== Danio rerio OMA1 zinc metallopeptidase (OMA1) ==

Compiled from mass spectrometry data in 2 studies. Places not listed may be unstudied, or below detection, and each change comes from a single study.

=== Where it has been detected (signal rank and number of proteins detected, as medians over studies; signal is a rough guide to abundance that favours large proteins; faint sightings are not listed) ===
liver: rank 2100 of 5200 (1 study)
ventricle: rank 3000 of 5000 (1 study)
atrium: rank 3200 of 5300 (1 study)